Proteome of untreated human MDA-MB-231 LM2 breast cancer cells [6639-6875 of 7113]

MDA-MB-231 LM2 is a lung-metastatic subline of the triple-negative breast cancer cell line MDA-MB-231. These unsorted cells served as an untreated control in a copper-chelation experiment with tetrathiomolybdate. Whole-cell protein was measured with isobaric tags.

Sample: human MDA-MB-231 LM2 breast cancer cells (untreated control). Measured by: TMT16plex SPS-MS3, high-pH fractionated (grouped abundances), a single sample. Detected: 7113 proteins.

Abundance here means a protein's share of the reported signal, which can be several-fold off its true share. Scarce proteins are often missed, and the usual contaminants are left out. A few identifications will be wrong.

Rank	Symbol	Accession	Protein name	Amount (ppm)
6639	PPIP5K1	B7WPL9	Inositol hexakisphosphate and diphosphoinositol-pentakisphosphate kinase	7.7
6640	B4DNR0	B4DNR0	Distal membrane-arm assembly complex protein 2	7.7
6641	TPGS1	Q6ZTW0	Tubulin polyglutamylase complex subunit 1	7.7
6642	CCDC85C	A6NKD9	Coiled-coil domain-containing protein 85C	7.7
6643	CTSS	P25774	Cathepsin S	7.6
6644	TGIF1	Q15583	Homeobox protein TGIF1	7.6
6645	SHROOM1	Q2M3G4	Protein Shroom1	7.6
6646	BRCA2	P51587	Breast cancer type 2 susceptibility protein	7.6
6647	MYBL1	P10243	Myb-related protein A	7.6
6648	TBCK	Q8TEA7	TBC domain-containing protein kinase-like protein	7.6
6649	ALG11	Q2TAA5	GDP-Man:Man(3)GlcNAc(2)-PP-Dol alpha-1,2-mannosyltransferase	7.5
6650	RAB3IL1	Q8TBN0	Guanine nucleotide exchange factor for Rab-3A	7.5
6651	RTTN	A0A1W2PPP3	Rotatin	7.5
6652	Q96LE1	Q96LE1	Cyclin-dependent kinase inhibitor isoform	7.5
6653	SRSF8	Q9BRL6	Serine/arginine-rich splicing factor 8	7.4
6654	SCD5	Q86SK9	Stearoyl-CoA desaturase 5	7.4
6655	CLK2	B1AVT0	Dual-specificity protein kinase CLK2	7.4
6656	MAP2K5	A0A024R5Y2	Mitogen-activated protein kinase kinase 5, isoform CRA_a	7.4
6657	ARMC7	Q9H6L4	Armadillo repeat-containing protein 7	7.4
6658	FAM219B	H3BM86	Protein FAM219B	7.4
6659	SGSH	P51688	N-sulphoglucosamine sulphohydrolase	7.4
6660	ICA1	Q05084	Islet cell autoantigen 1	7.4
6661	MTO1	Q9Y2Z2	5-taurinomethyluridine-[tRNA] synthase subunit MTO1, mitochondrial	7.4
6662	COX7A2L	O14548	Cytochrome c oxidase subunit 7A2-like, mitochondrial	7.3
6663	PBX1	A0A0A0MTI0	Pre-B-cell leukemia transcription factor 1	7.3
6664	TNIP2	D6RGJ2	TNFAIP3-interacting protein 2	7.3
6665	ZFAND6	H3BM82	AN1-type zinc finger protein 6	7.3
6666	AMFR	Q9UKV5	E3 ubiquitin-protein ligase AMFR	7.3
6667	PIGL	J3QLG8	N-acetylglucosaminyl-phosphatidylinositol de-N-acetylase	7.3
6668	RGS3	P49796	Regulator of G-protein signaling 3	7.3
6669	DNAH9	Q9NYC9	Dynein axonemal heavy chain 9	7.3
6670	B4GALT7	D6RJI5	Beta-1,4-galactosyltransferase 7	7.3
6671	SLC16A2	P36021	Monocarboxylate transporter 8	7.3
6672	SURF1	E5KRX5	SURF1-like protein	7.2
6673	PLPP2	O43688	Phospholipid phosphatase 2	7.2
6674	MUC5AC	P98088	Mucin-5AC	7.2
6675	USP42	A4D2N6	Ubiquitin specific protease 42	7.2
6676	LOC642255	A0A0A0MR74	Diacylglycerol O-acyltransferase 1	7.2
6677	EMB	Q6PCB8	Embigin	7.2
6678	C21orf2	D3DSL5	Chromosome 21 open reading frame 2, isoform CRA_a	7.2
6679	ISOC2	Q96AB3	Isochorismatase domain-containing protein 2	7.1
6680	ZDHHC17	A8KA01	Palmitoyltransferase	7.1
6681	HYOU1	J3QL06	Hypoxia up-regulated protein 1	7.1
6682	KLHDC4	Q9H863	cDNA FLJ13924 fis, clone Y79AA1000540, weakly similar to CELL POLARITY PROTEIN TEA1	7.1
6683	TSEN2	B7Z355	tRNA-splicing endonuclease subunit Sen2	7.1
6684	UBC	F5H388	Polyubiquitin-C	7.1
6685	RFXANK	Q6IB23	RFXANK protein	7.1
6686	H2AC25	Q7L7L0	Histone H2A type 3	7
6687	C19orf53	Q9UNZ5	Leydig cell tumor 10 kDa protein homolog	7
6688	RBM38	H0UI71	RNA-binding region (RNP1, RRM) containing 1, isoform CRA_a	7
6689	USP37	A0A024R416	Ubiquitin specific peptidase 37, isoform CRA_a	6.9
6690	TBPL1	P62380	TATA box-binding protein-like 1	6.9
6691	ATPAF2	C9J2Q2	ATP synthase mitochondrial F1 complex assembly factor 2	6.9
6692	EDARADD	L0R849	Alternative protein EDARADD	6.9
6693	ZNF654	Q8IZM8	Zinc finger protein 654	6.9
6694	ACAD8	Q9UKU7	Isobutyryl-CoA dehydrogenase, mitochondrial	6.9
6695	NDUFB8	O95169	NADH dehydrogenase [ubiquinone] 1 beta subcomplex subunit 8, mitochondrial	6.9
6696	MRPS12	A0A024R0H2	Mitochondrial ribosomal protein S12, isoform CRA_a	6.9
6697	HYPK	Q9NX55	Huntingtin-interacting protein K	6.9
6698	NUPL2	B2R7I1	cDNA, FLJ93452, highly similar to Homo sapiens nucleoporin like 2 (NUPL2), mRNA	6.9
6699	RFT1	Q96AA3	Man(5)GlcNAc(2)-PP-dolichol translocation protein RFT1	6.8
6700	B4GALT3	A8K5Z0		6.8
6701	SHARPIN	Q9H0F6	Sharpin	6.8
6702	NME2P1	O60361	Putative nucleoside diphosphate kinase	6.8
6703	NMES1	Q9C002	Normal mucosa of esophagus-specific gene 1 protein	6.8
6704	PPP2R3C	Q969Q6	Serine/threonine-protein phosphatase 2A regulatory subunit B'' subunit gamma	6.8
6705	BBS1	Q4G0L2	BBS1 protein	6.8
6706	SNX14	D6RJG9	Sorting nexin-14	6.8
6707	ZBTB10	Q96DT7	Zinc finger and BTB domain-containing protein 10	6.7
6708	DHTKD1	Q96HY7	2-oxoadipate dehydrogenase complex component E1	6.7
6709	PDE4A	P27815	3',5'-cyclic-AMP phosphodiesterase 4A	6.7
6710	YJU2B	P13994	Probable splicing factor YJU2B	6.7
6711	PRPF4	B2R7V4	cDNA, FLJ93619, highly similar to Homo sapiens PRP4 pre-mRNA processing factor 4 homolog (yeast) (PRPF4), mRNA	6.7
6712	IMP3	Q9NV31	U3 small nucleolar ribonucleoprotein protein IMP3	6.7
6713	COX15	Q7KZN9	Heme A synthase COX15	6.7
6714	PLXNB3	B7Z3H9	cDNA FLJ50412, highly similar to Plexin-B3	6.7
6715	UFM1	P61960	Ubiquitin-fold modifier 1	6.6
6716	CTBS	B3KQS3	cDNA PSEC0114 fis, clone NT2RP2006543, highly similar to DI-N-ACETYLCHITOBIASE	6.6
6717	PCBD1	P61457	Pterin-4-alpha-carbinolamine dehydratase	6.6
6718	BTN3A2	P78410	Butyrophilin subfamily 3 member A2	6.6
6719	C6orf120	B4DJ79		6.6
6720	COMMD6	Q7Z4G1	COMM domain-containing protein 6	6.6
6721	FZD7	O75084	Frizzled-7	6.6
6722	SPNS1	Q9H2V7	Protein spinster homolog 1	6.6
6723	EPHA5	Q59FT4	Receptor protein-tyrosine kinase	6.5
6724	EPC2	Q52LR7	Enhancer of polycomb homolog 2	6.5
6725	ADPRM	V9GYR6	Manganese-dependent ADP-ribose/CDP-alcohol diphosphatase	6.5
6726	YAE1D1	B2RC46	cDNA, FLJ95848	6.5
6727	TDRKH	F6TB26	Tudor and KH domain-containing protein	6.5
6728	FIS1	Q9Y3D6	Mitochondrial fission 1 protein	6.5
6729	RABL2B	A0A0S2SW46	Rab-like protein 2B	6.5
6730	MAP3K15	Q6ZN16	Mitogen-activated protein kinase kinase kinase 15	6.5
6731	BPGM	B3KUR3	cDNA FLJ40459 fis, clone TESTI2041800, highly similar to BISPHOSPHOGLYCERATE MUTASE	6.5
6732	ST7	C9JU30	Suppressor of tumorigenicity 7 protein	6.5
6733	HTRA1	B3KRN4	cDNA FLJ34625 fis, clone KIDNE2015244, highly similar to Serine protease HTRA1	6.5
6734	ARHGEF4	E7EV07	Rho guanine nucleotide exchange factor 4	6.5
6735	MUL1	Q969V5	Mitochondrial ubiquitin ligase activator of NFKB 1	6.5
6736	EVL	B4DW58	cDNA FLJ61429, highly similar to Ena/VASP-like protein	6.5
6737	PTK2B	Q14289	Protein-tyrosine kinase 2-beta	6.5
6738	B3GAT3	B4DNL8	Galactosylgalactosylxylosylprotein 3-beta-glucuronosyltransferase	6.5
6739	RLIM	Q9NVW2	E3 ubiquitin-protein ligase RLIM	6.5
6740	ITPKB	P27987	Inositol-trisphosphate 3-kinase B	6.5
6741	TSC22D2	O75157	TSC22 domain family protein 2	6.5
6742	CA9	A0A0S2Z3D0	Carbonic anhydrase IX isoform 1	6.4
6743	MCM8	A0A0S2Z5Q9	Minichromosome maintenance complex component 8 isoform 1	6.4
6744	KIAA1191	A0A087WT18	Putative monooxygenase p33MONOX	6.4
6745	SSH2	B4DK64	cDNA FLJ58193, highly similar to Protein phosphatase Slingshot homolog 2	6.4
6746	CKAP2L	Q8IYA6	Cytoskeleton-associated protein 2-like	6.4
6747	LOC391322	A0A0F7RQT4	D-dopachrome tautomerase 3	6.4
6748	CHSY3	Q70JA7	Chondroitin sulfate synthase 3	6.4
6749	TNS1	Q0VG55	TNS1 protein	6.4
6750	DCAKD	Q8WVC6	Dephospho-CoA kinase domain-containing protein	6.4
6751	SAP30L	Q9HAJ7	Histone deacetylase complex subunit SAP30L	6.4
6752	UBXN2B	Q14CS0	UBX domain-containing protein 2B	6.3
6753	MAF1	E9PSH4	Repressor of RNA polymerase III transcription MAF1	6.3
6754	UBXN2A	P68543	UBX domain-containing protein 2A	6.3
6755	AGAP11	Q8TF27	Arf-GAP with GTPase, ANK repeat and PH domain-containing protein 11	6.3
6756	ROBO3	Q9H7C7	cDNA: FLJ21044 fis, clone CAE11659	6.2
6757	PIK3CD	A0A2K8FKR1	Phosphatidylinositol 4,5-bisphosphate 3-kinase catalytic subunit	6.2
6758	CIAO2B	Q9Y3D0	Cytosolic iron-sulfur assembly component 2B	6.2
6759	LRRC14	Q15048	Leucine-rich repeat-containing protein 14	6.2
6760	PCDHB12	Q9Y5F1	Protocadherin beta-12	6.2
6761	ARL6IP6	Q8N6S5	ADP-ribosylation factor-like protein 6-interacting protein 6	6.2
6762	PLEKHA7	A0A1B0GTN9	Pleckstrin homology domain-containing family A member 7	6.2
6763	AKAP2	B4E2K2	cDNA FLJ55665, highly similar to A-kinase anchor protein 2	6.2
6764	FBXO22	B4DFX7	cDNA FLJ50132, highly similar to F-box only protein 22	6.2
6765	USP20	Q9Y2K6	Ubiquitin carboxyl-terminal hydrolase 20	6.2
6766	GUSBP1	B3KTI7	cDNA FLJ38337 fis, clone FCBBF3026692, moderately similar to Homo sapiens WD repeat domain 70 (WDR70), mRNA	6.1
6767	COX11	Q9Y6N1	Cytochrome c oxidase assembly protein COX11, mitochondrial	6.1
6768	SLFN13	Q68D06	Schlafen family member 13	6.1
6769	RLIG1	Q8N999	RNA ligase 1	6.1
6770	NBEAL1	Q6ZS30	Neurobeachin-like protein 1	6
6771	EXD2	Q9NVH0	Exonuclease 3'-5' domain-containing protein 2	6
6772	TMEM38B	Q9NVV0	Trimeric intracellular cation channel type B	6
6773	COQ3	Q9NZJ6	Ubiquinone biosynthesis O-methyltransferase, mitochondrial	6
6774	FAT4	Q6V0I7	Protocadherin Fat 4	6
6775	EIF4G3	A0A0A0MSA7	Eukaryotic translation initiation factor 4 gamma 3	6
6776	NAT14	Q8WUY8	Probable N-acetyltransferase 14	6
6777	ISCA2	Q86U28	Iron-sulfur cluster assembly 2 homolog, mitochondrial	6
6778	ZNF346	B7Z6B6	cDNA FLJ60877, highly similar to Zinc finger protein 346	6
6779	SHFL	Q9NUL5	Shiftless antiviral inhibitor of ribosomal frameshifting protein	6
6780	CLTCL1	P53675	Clathrin heavy chain 2	5.9
6781	SAMD1	Q6SPF0	Sterile alpha motif domain-containing protein 1	5.9
6782	SBNO2	Q9Y2G9	Protein strawberry notch homolog 2	5.9
6783	PXMP2	Q9NR77	Peroxisomal membrane protein 2	5.9
6784	MYH11	A0A024QZJ6	Myosin, heavy polypeptide 11, smooth muscle, isoform CRA_b	5.9
6785	CHST12	A0A024R860	Carbohydrate sulfotransferase	5.8
6786	KIF24	Q5T7B8	Kinesin-like protein KIF24	5.8
6787	C19orf25	Q9UFG5	UPF0449 protein C19orf25	5.8
6788	ERCC8	A8K3W1		5.8
6789	WWC3	Q9ULE0	Protein WWC3	5.8
6790	AP1S1	A0A2R8YGH5	AP complex subunit sigma	5.8
6791	IGBP1C	A0A1W2PR95	Immunoglobulin-binding protein 1 family member C	5.8
6792	MGLL	Q99685	Monoglyceride lipase	5.8
6793	GANC	Q8TET4	Neutral alpha-glucosidase C	5.8
6794	RNF115	Q9Y4L5	E3 ubiquitin-protein ligase RNF115	5.7
6795	MRPS14	O60783	Small ribosomal subunit protein uS14m	5.7
6796	ZDHHC9	B3KM45	Palmitoyltransferase	5.7
6797	ABCB6	Q9NP58	ATP-binding cassette sub-family B member 6	5.7
6798	ATF6B	Q6AZW6	Activating transcription factor 6 beta	5.7
6799	BRWD1	Q9NSI6	Bromodomain and WD repeat-containing protein 1	5.6
6800	SGMS2	A0A024RDH4	Uncharacterized protein	5.6
6801	RPP38	P78345	Ribonuclease P protein subunit p38	5.6
6802	MFSD6	Q6ZSS7	Major facilitator superfamily domain-containing protein 6	5.6
6803	PTGFRN	Q9P2B2	Prostaglandin F2 receptor negative regulator	5.6
6804	LYRM7	Q5U5X0	Complex III assembly factor LYRM7	5.6
6805	HACE1	Q8IYU2	E3 ubiquitin-protein ligase HACE1	5.6
6806	VPS13D	Q5THJ4	Intermembrane lipid transfer protein VPS13D	5.6
6807	TSPAN3	O60637	Tetraspanin-3	5.6
6808	SAV1	B3KTQ1	cDNA FLJ38584 fis, clone HCHON2008989, highly similar to Salvador homolog 1 protein (45 kDa WW domain protein)	5.5
6809	OASL	B3KN79	cDNA FLJ13894 fis, clone THYRO1001671, highly similar to 59 kDa 2'-5'-oligoadenylate synthetase-like protein	5.5
6810	NDUFB6	A0A087WZX2	NADH dehydrogenase [ubiquinone] 1 beta subcomplex subunit 6	5.5
6811	SH2D5	Q6ZV89	SH2 domain-containing protein 5	5.4
6812	TSPAN13	B3KQT6	cDNA PSEC0169 fis, clone PLACE1011360, highly similar to Tetraspanin-13	5.4
6813	SLC16A7	A0A024RBB2	Solute carrier family 16 (Monocarboxylic acid transporters), member 7, isoform CRA_a	5.4
6814	ALG13	A0A087WX43	Putative bifunctional UDP-N-acetylglucosamine transferase and deubiquitinase ALG13	5.4
6815	TINF2	B4DFJ1	cDNA FLJ53728, highly similar to TERF1-interacting nuclear factor 2	5.3
6816	GPBP1L1	D3DQ09	GC-rich promoter binding protein 1-like 1, isoform CRA_a	5.3
6817	LSM5	Q9Y4Y9	U6 snRNA-associated Sm-like protein LSm5	5.3
6818	NIPSNAP2	O75323	Protein NipSnap homolog 2	5.3
6819	IMPACT	A0A024RC24	Impact homolog (Mouse), isoform CRA_c	5.3
6820	NRG1	B7Z1E3	cDNA FLJ53967, highly similar to Pro-neuregulin-1, membrane-bound isoform	5.3
6821	GORASP1	Q9BQQ3	Golgi reassembly-stacking protein 1	5.3
6822	PNKD	A0A024R415	Paroxysmal nonkinesiogenic dyskinesia, isoform CRA_a	5.3
6823	CDC42EP2	O14613	Cdc42 effector protein 2	5.3
6824	PRKRIP1	Q9H875	PRKR-interacting protein 1	5.3
6825	RGS17	Q9UGC6	Regulator of G-protein signaling 17	5.3
6826	COLGALT2	Q8IYK4	Procollagen galactosyltransferase 2	5.3
6827	ENC1	O14682	Ectoderm-neural cortex protein 1	5.3
6828	TMEM208	Q9BTX3	Transmembrane protein 208	5.2
6829	CD63	F8VWK8	Tetraspanin	5.2
6830	PEX16	Q9Y5Y5	Peroxisomal membrane protein PEX16	5.2
6831	PLSCR1	H7C5I5	Phospholipid scramblase	5.2
6832	KIAA1211	F5H1N7	Capping protein inhibiting regulator of actin dynamics	5.2
6833	SEMA3A	Q14563	Semaphorin-3A	5.2
6834	RAP1GDS1	P52306	Rap1 GTPase-GDP dissociation stimulator 1	5.2
6835	SESTD1	B3KTX3	cDNA FLJ38913 fis, clone NT2NE2008017, highly similar to Homo sapiens SEC14 and spectrin domains 1 (SESTD1), mRNA	5.2
6836	GEN1	Q17RS7	Flap endonuclease GEN homolog 1	5.2
6837	LRRC16A	B2RTQ5	LRRC16A protein	5.1
6838	CLMP	Q9H6B4	CXADR-like membrane protein	5.1
6839	PEX13	Q92968	Peroxisomal membrane protein PEX13	5.1
6840	PHACTR2	J3KP75	Phosphatase and actin regulator	5.1
6841	TRAF7	D3DU86	TNF receptor-associated factor 7, isoform CRA_c	5.1
6842	PYGO2	Q5T170	Pygopus homolog 2 (Drosophila), isoform CRA_a	5.1
6843	ARSK	Q6UWY0	Arylsulfatase K	5
6844	C9orf156	Q5T114	Chromosome 9 open reading frame 156, isoform CRA_b	5
6845	ZFP64	Q9NTW7	Zinc finger protein 64	5
6846	TMEM39A	Q9NV64	Transmembrane protein 39A	5
6847	AGR2	Q4JM47	AGR2	5
6848	PPP1R11	A2BEK1	E3 ubiquitin-protein ligase PPP1R11	5
6849	ARF3	P61204	ADP-ribosylation factor 3	5
6850	PPP1R3D	Q86X09	Protein phosphatase 1 regulatory subunit	5
6851	DERL2	Q9GZP9	Derlin-2	4.9
6852	FBRS	J3KNZ9	Probable fibrosin-1	4.9
6853	AMMECR1L	A0A024RAG1	Uncharacterized protein	4.9
6854	CENPO	Q9BU64	Centromere protein O	4.9
6855	ABHD17A	Q96GS6	Alpha/beta hydrolase domain-containing protein 17A	4.9
6856	ORMDL2	F8VXD5	ORM1-like protein 2	4.9
6857	RNF185	A9X3U0		4.9
6858	IL4R	B9EGC0	Interleukin 4 receptor	4.8
6859	KLHDC3	Q9BQ90	Kelch domain-containing protein 3	4.8
6860	CD320	Q9NPF0	CD320 antigen	4.8
6861	UPRT	A8KAF9		4.8
6862	BAHD1	Q8TBE0	Bromo adjacent homology domain-containing 1 protein	4.8
6863	SIX1	Q15475	Homeobox protein SIX1	4.8
6864	HNRNPL	A0A3B3ITJ4	Heterogeneous nuclear ribonucleoprotein L	4.8
6865	CLIC3	O95833	Chloride intracellular channel protein 3	4.8
6866	NOMO1	A0A0G2JN29	Nodal modulator 1	4.7
6867	NAPB	A0A087WZQ7	Beta-soluble NSF attachment protein	4.7
6868	CADM4	Q8NFZ8	Cell adhesion molecule 4	4.7
6869	STARD3	J3QLM1	StAR-related lipid transfer protein 3	4.7
6870	MCL1	Q07820	Induced myeloid leukemia cell differentiation protein Mcl-1	4.7
6871	RHOQ	P17081	Rho-related GTP-binding protein RhoQ	4.7
6872	VGLL4	Q14135	Transcription cofactor vestigial-like protein 4	4.7
6873	FAM208A	A0A024R363	Chromosome 3 open reading frame 63, isoform CRA_b	4.6
6874	ADAR	A0A024DAK3	RNA-specific adenosine deaminase	4.6
6875	DOCK6	Q96HP0	Dedicator of cytokinesis protein 6	4.5